Title: orf19.13110 (D-arabinose 1-dehydrogenase (NAD(P)(+))) in Candida albicans

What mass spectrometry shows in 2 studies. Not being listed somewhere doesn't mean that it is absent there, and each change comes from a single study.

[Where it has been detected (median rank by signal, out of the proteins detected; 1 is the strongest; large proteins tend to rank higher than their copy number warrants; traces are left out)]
• cultured cells: #960 of 3300 (1 study)
• bone marrow-derived macrophages (Mus musculus with Candida albicans): #2100 of 9300 (1 study)

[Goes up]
• YNB-NAG vs YNB minimal medium — Candida albicans SC5314 cells — 2.1x (n=4)

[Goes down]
• Spider medium vs YNB minimal medium — Candida albicans SC5314 cells — 1.6x (n=4)